## Acnat2 – Acyl-coenzyme A amino acid N-acyltransferase 2 in Rattus norvegicus

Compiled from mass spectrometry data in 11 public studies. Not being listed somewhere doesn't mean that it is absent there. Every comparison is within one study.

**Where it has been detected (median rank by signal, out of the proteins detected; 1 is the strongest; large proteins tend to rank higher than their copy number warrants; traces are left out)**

* liver — no. 660 of 2800 (9 studies, middle half 630 to 740)
* primary hepatocytes — no. 1100 of 2200 (1 study)

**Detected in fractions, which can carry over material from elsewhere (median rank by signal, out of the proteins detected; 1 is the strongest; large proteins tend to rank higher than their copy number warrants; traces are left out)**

* liver, microsomes — no. 1400 of 5400 (1 study)

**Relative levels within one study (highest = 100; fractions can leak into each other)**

* liver 100

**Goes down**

* liver of adult male Sprague-Dawley rats fed a standard diet; low-dose disulfiram vs control diet: 1.9-fold (n=8)
* liver of adult male Sprague-Dawley rats fed a standard diet; high-dose disulfiram vs control diet: 2.3-fold (n=8)

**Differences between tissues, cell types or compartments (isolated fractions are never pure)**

* Rattus norvegicus; brain vs liver: quantified only in liver (n=3)
* Rattus norvegicus; kidney vs liver: quantified only in liver (n=3)
* Rattus norvegicus; liver vs brain: quantified only in liver (n=8, technical repeats)
* Rattus norvegicus; testis vs liver: quantified only in liver (n=3)